Ca2 Carbonic anhydrase 2 in Mus musculus [P00920] (entries 1 to 224 of 448)

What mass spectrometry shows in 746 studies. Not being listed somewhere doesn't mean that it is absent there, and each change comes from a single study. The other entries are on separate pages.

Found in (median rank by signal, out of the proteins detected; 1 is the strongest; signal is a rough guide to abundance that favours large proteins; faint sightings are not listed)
• pelvis	#19 of 6100 (1 study)
• forearm bone	#20 of 6400 (1 study)
• kidney tubules	#26 of 6100 (2 studies, 24 to 28)
• preCFU-E bone marrow progenitors	#24 of 4400 (1 study)
• distal colon	#28 of 6000 (1 study)
• large intestine	#36 of 7300 (1 study)
• reticulocytes	#21 of 2000 (1 study)
• bone marrow	#25 of 2600 (5 studies, 12 to 35)
• cecum	#33 of 4200 (1 study)
• stomach	#45 of 7700 (3 studies, 32 to 110)
• calvaria	#37 of 4600 (1 study)
• proximal colon	#47 of 5900 (1 study)
• neural retina	#59 of 6200 (2 studies, 53 to 65)
• midbrain	#58 of 5100 (1 study)
• circle of Willis	#62 of 4000 (1 study)
• cone photoreceptors	#33 of 1100 (1 study)
• spleen	#79 of 6300 (12 studies, middle half 32 to 270)
• cochlea	#36 of 1300 (1 study)
• small mesenteric artery	#35 of 1100 (1 study)
• preMegE bone marrow progenitors	#70 of 4200 (1 study)
• gonadal adipose tissue	#91 of 6400 (1 study)
• somatosensory cortex	#18 of 250 (1 study)
• retina	#64 of 3000 (16 studies, middle half 46 to 120)
• preosteoclasts	#92 of 5600 (1 study)
• neuroblastoma tumor	#110 of 8200 (2 studies, 110 to 120)
• kidney (Mus musculus with Mouse kidney parvovirus)	#59 of 2100 (1 study)
• femur	#79 of 3700 (2 studies, 17 to 140)
• brain endothelial cells	#72 of 3100 (7 studies, 50 to 240)
• rod photoreceptors	#43 of 1100 (1 study)
• corpus callosum	#95 of 5100 (2 studies, 36 to 150)
• spinal cord	#80 of 3300 (6 studies, 33 to 170)
• lung	#100 of 5000 (21 studies, middle half 48 to 230)
• LSK hematopoietic stem and progenitor cells	#59 of 1500 (1 study)
• RAW264.7 cells	#110 of 5100 (4 studies, 85 to 1200)
• colon	#91 of 3300 (12 studies, middle half 69 to 120)
• lineage-negative bone marrow cells	#110 of 4000 (1 study)
• colon absorptive progenitor cells	#73 of 1600 (1 study)
• cortex	#97 of 2500 (5 studies, 65 to 220)
• thalamus	#140 of 5200 (2 studies, 92 to 190)
• ventral mesencephalon	#77 of 1500 (1 study)
• middle cerebral artery	#66 of 1100 (1 study)
• brainstem	#140 of 5000 (2 studies, 60 to 230)
• colon enterocytes	#79 of 1500 (1 study)
• renal proximal tubule cells	#97 of 2000 (1 study)
• colon crypt stem cells	#91 of 1600 (1 study)
• natural killer cells	#150 of 4600 (2 studies, 87 to 220)
• colonic mucus	#89 of 1500 (1 study)
• epididymal white adipose tissue	#160 of 4800 (5 studies, 96 to 340)
• kidney	#170 of 4800 (28 studies, middle half 110 to 250)
• aorta	#130 of 2800 (6 studies, 39 to 1200)
• hippocampal CA pyramidal cell layer	#150 of 3800 (1 study)
• hypothalamus	#160 of 3900 (9 studies, middle half 79 to 170)
• intestinal epithelial cells	#220 of 7300 (1 study)
• subcutaneous white adipose tissue	#200 of 6100 (3 studies, 100 to 360)
• colon (Mus musculus with Citrobacter rodentium)	#180 of 4700 (1 study)
• colon epithelial cells	#200 of 5800 (4 studies, 71 to 290)
• bone marrow stromal cells	#74 of 800 (1 study)
• hematopoietic stem cells	#180 of 4900 (2 studies, 85 to 280)
• frontal cortex	#180 of 4200 (3 studies, 170 to 540)
• ascites	#110 of 1500 (2 studies, 96 to 120)
• olfactory bulb	#170 of 3600 (3 studies, 100 to 470)
• Hoxb8 progenitor cells	#200 of 4800 (1 study)
• right atrium	#210 of 5500 (2 studies, 86 to 340)
• ventral tegmental area	#170 of 3200 (1 study)
• brain	#200 of 4400 (48 studies, middle half 95 to 360)
• adipose tissue	#250 of 6500 (1 study)
• striatum	#210 of 4700 (11 studies, middle half 110 to 310)
• gastric epithelial cells	#210 of 4400 (1 study)
• hippocampus	#200 of 4100 (49 studies, middle half 150 to 320)
• cerebral cortex	#210 of 4500 (15 studies, middle half 150 to 480)
• cerebral microvessels	#150 of 2300 (1 study)
• medial forebrain bundle	#120 of 1500 (1 study)
• kidney cortex	#140 of 1700 (2 studies, 120 to 150)
• gonadal white adipose tissue	#110 of 1000 (1 study)
• feces (microbial community with Mus musculus)	#61 of 310 (3 studies, 39 to 170)
• visceral adipose tissue	#280 of 6300 (2 studies, 190 to 380)
• left atrium	#270 of 5300 (2 studies, 99 to 440)
• dentate gyrus granule cell layer	#220 of 3700 (1 study)
• cerebellum	#220 of 3400 (13 studies, middle half 95 to 320)
• caudate putamen	#140 of 1500 (1 study)
• prostate	#210 of 3100 (2 studies, 120 to 300)
• mammary xenograft tumor (Homo sapiens with Mus musculus)	#350 of 8100 (1 study)
• prefrontal cortex	#300 of 5600 (4 studies, 250 to 630)
• nucleus pulposus	#260 of 4300 (1 study)
• brain interstitial fluid	#92 of 510 (1 study)
• sperm	#270 of 4200 (3 studies, 140 to 680)
• motor cortex	#190 of 2100 (1 study)
• kidney abscess (Mus musculus with Staphylococcus aureus)	#190 of 2100 (1 study)
• brown adipose tissue	#270 of 4300 (11 studies, middle half 250 to 390)
• blood plasma (Mus musculus with Candida albicans)	#90 of 450 (1 study)
• RAW264.7 cells (Mus musculus with Streptococcus suis)	#230 of 2800 (1 study)
• colon secretory progenitor cells	#150 of 1100 (1 study)
• seminal vesicle	#100 of 560 (1 study)
• subcutaneous adipose tissue	#360 of 6200 (2 studies, 240 to 480)
• glomerulus	#300 of 4200 (5 studies, 59 to 2600)
• left ventricle	#320 of 4700 (6 studies, 240 to 1000)
• heart infarct border zone	#260 of 2900 (1 study)
• blood basophils	#300 of 3700 (1 study)
• synovial fluid	#220 of 2000 (1 study)
• osteoclasts	#290 of 3400 (1 study)
• thoracic aorta	#330 of 4400 (2 studies, 63 to 610)
• abscess interface (Mus musculus with Staphylococcus aureus)	#240 of 2200 (1 study)
• intestinal dendritic cells	#120 of 580 (1 study)
• medial prefrontal cortex	#260 of 2400 (1 study)
• thymus	#480 of 7900 (2 studies, 440 to 520)
• inhibitory forebrain neurons	#340 of 3800 (1 study)
• seminal vesicle fluid	#130 of 530 (2 studies, 57 to 210)
• nucleus accumbens	#240 of 1700 (4 studies, 150 to 430)
• hematopoietic progenitor cells	#480 of 6600 (1 study)
• forepaw	#350 of 3500 (1 study)
• soleus muscle	#360 of 3500 (8 studies, middle half 310 to 400)
• feces (Mus musculus with microbial community)	#80 of 170 (1 study)
• blood plasma	#130 of 450 (18 studies, middle half 110 to 150)
• heart	#360 of 3400 (37 studies, middle half 240 to 530)
• Hoxb8-FL cells	#330 of 2600 (1 study)
• quadriceps muscle	#360 of 3100 (3 studies, 180 to 890)
• forebrain	#450 of 4700 (2 studies, 220 to 680)
• blood progenitor cells	#600 of 8300 (1 study)
• cerebrospinal fluid	#260 of 1500 (6 studies, 120 to 1200)
• tendon	#360 of 3000 (2 studies, 220 to 510)
• bone marrow-derived dendritic cells	#380 of 3200 (1 study)
• blood myeloid cells	#520 of 6000 (1 study)
• intestine	#530 of 6000 (4 studies, 390 to 920)
• fetal liver HSPCs	#420 of 3800 (1 study)
• splenic red pulp macrophages	#560 of 6400 (1 study)
• right ventricle	#500 of 4800 (4 studies, 160 to 1100)
• colon tuft cells	#210 of 830 (1 study)
• lung tumor	#520 of 5000 (2 studies, 430 to 610)
• pre-B cells	#400 of 3000 (2 studies, 170 to 630)
• triceps brachii muscle	#330 of 2000 (1 study)
• forebrain excitatory neurons	#510 of 4700 (1 study)
• back skin	#450 of 3600 (1 study)
• peripheral nerve	#420 of 2900 (1 study)
• embryo	#590 of 5700 (1 study)
• cultured microglia	#650 of 7000 (1 study)
• submandibular gland	#490 of 3900 (1 study)
• kidney glomerulus	#750 of 8800 (1 study)
• rectus femoris muscle	#420 of 2700 (1 study)
• dorsal root ganglion	#720 of 7900 (3 studies, 660 to 1000)
• BMA3.1A7 cells	#610 of 5500 (1 study)
• colon epithelium (Mus musculus with Citrobacter rodentium)	#660 of 6300 (1 study)
• hippocampal graft (Homo sapiens with Mus musculus)	#730 of 7600 (1 study)
• blood serum	#160 of 350 (7 studies, 85 to 240)
• heart left ventricle	#460 of 2900 (7 studies, 240 to 920)
• sciatic nerve	#650 of 5500 (6 studies, 170 to 1700)
• extensor digitorum longus muscle	#510 of 3400 (2 studies, 500 to 530)
• carotid artery	#150 of 300 (1 study)
• lens fiber cells	#430 of 2300 (1 study)
• paw skin	#750 of 6900 (2 studies, 590 to 900)
• microglia	#700 of 6100 (8 studies, middle half 500 to 1500)
• bronchoalveolar lavage fluid	#240 of 690 (4 studies, 73 to 320)
• pancreas	#760 of 7000 (3 studies, 260 to 1000)
• muscle-tendon junction	#530 of 3400 (1 study)
• Purkinje cells	#470 of 2600 (1 study)
• feces	#290 of 990 (1 study)
• muscle	#560 of 3500 (3 studies, 280 to 590)
• urine	#240 of 610 (5 studies, 120 to 360)
• diaphragm	#750 of 6100 (1 study)
• skeletal muscle	#540 of 3200 (17 studies, middle half 410 to 860)
• liver	#640 of 4500 (96 studies, middle half 450 to 950)
• type II pneumocytes	#390 of 1600 (1 study)
• astrocytes	#800 of 6800 (2 studies, 75 to 1500)
• cortical cultures	#760 of 4200 (1 study)
• small intestine	#920 of 6000 (2 studies, 620 to 1200)
• flexor digitorum brevis muscle	#490 of 1700 (1 study)
• suprachiasmatic nucleus	#460 of 1500 (1 study)
• cortico-hippocampal neurons	#740 of 3800 (1 study)
• cortical GFP-negative cells	#770 of 3900 (2 studies, 620 to 920)
• saliva	#640 of 2700 (1 study)
• bone marrow pro/pre-B cells	#820 of 4200 (1 study)
• anterior presomitic mesoderm	#1100 of 7500 (1 study)
• hippocampal slice culture	#540 of 1800 (1 study)
• lung adenocarcinoma cells	#950 of 5500 (1 study)
• head	#980 of 5800 (1 study)
• CD4+ T cells	#1100 of 7100 (5 studies, 370 to 2700)
• alveolar type 2 cells	#840 of 3700 (1 study)
• cecal contents (microbial community with Mus musculus)	#580 of 1800 (1 study)
• sublingual gland	#860 of 3900 (1 study)
• bEnd.3 cells	#1000 of 5300 (2 studies, 910 to 1100)
• cardiac outflow tract	#1100 of 6200 (1 study)
• glomeruli	#1400 of 9700 (1 study)
• skin	#730 of 2600 (3 studies, 360 to 1100)
• posterior presomitic mesoderm	#1300 of 7400 (1 study)
• gastrocnemius muscle	#830 of 3100 (6 studies, 350 to 870)
• aortic arch	#550 of 1300 (2 studies, 250 to 850)
• cortical cultures (Mus musculus with Human alphaherpesvirus 1)	#980 of 4100 (1 study)
• amniotic fluid	#360 of 530 (1 study)
• pancreatic cancer organoids	#1100 of 5100 (1 study)
• lens	#870 of 3100 (2 studies, 560 to 1200)
• Hepa 1-6 cells	#1400 of 7800 (1 study)
• lung endothelial cells	#480 of 900 (1 study)
• somites	#1400 of 7500 (1 study)
• testis	#1200 of 5500 (8 studies, middle half 990 to 1700)
• tibialis anterior muscle	#720 of 1900 (4 studies, 240 to 1300)
• hepatocellular carcinoma tumor	#560 of 1100 (1 study)
• gonadal white adipocytes	#1500 of 7600 (1 study)
• small cell lung cancer cells	#1300 of 5700 (1 study)
• embryo head	#1500 of 7400 (1 study)
• neocortex	#1300 of 5100 (1 study)
• cardiomyocytes	#1300 of 5500 (1 study)
• intestinal crypts	#1200 of 4100 (1 study)
• embryonic cerebral cortex	#1400 of 6200 (2 studies, 1100 to 1700)
• neural stem cells	#1100 of 3600 (4 studies, 240 to 1600)
• gastruloids	#1300 of 5000 (1 study)
• skeletal muscle fibers	#780 of 1700 (2 studies, 720 to 840)
• ovary	#1600 of 6900 (2 studies, 920 to 2300)
• Hoxb8-derived neutrophils	#1200 of 3900 (1 study)
• ileum	#780 of 1600 (3 studies, 730 to 1000)
• peritoneal exudate cells	#1400 of 4700 (1 study)
• lacrimal gland	#780 of 1500 (1 study)
• spleen B cells	#1600 of 5900 (2 studies, 1500 to 1600)
• small intestine epithelium	#1300 of 4200 (2 studies, 630 to 2000)
• MutuDC cells	#1700 of 6400 (1 study)
• embryonic stem cells	#1500 of 5100 (22 studies, middle half 870 to 2000)
• jejunum	#1500 of 5400 (3 studies, 570 to 1700)
• podocytes	#1600 of 5500 (2 studies, 640 to 2500)
• hepatoma cells	#2100 of 8600 (1 study)
• pancreatic ductal adenocarcinoma xenograft (Homo sapiens with Mus musculus)	#1200 of 2800 (1 study)
• bloodstream-form parasites (Trypanosoma brucei brucei with Mus musculus)	#1700 of 5300 (1 study)
• C2C12 cells	#2000 of 7200 (1 study)
• pericytes	#1700 of 5000 (1 study)
• CGR8 cells	#1900 of 6000 (1 study)
• B cells	#2100 of 6800 (2 studies, 1400 to 2700)
• ear dermis	#1100 of 2000 (1 study)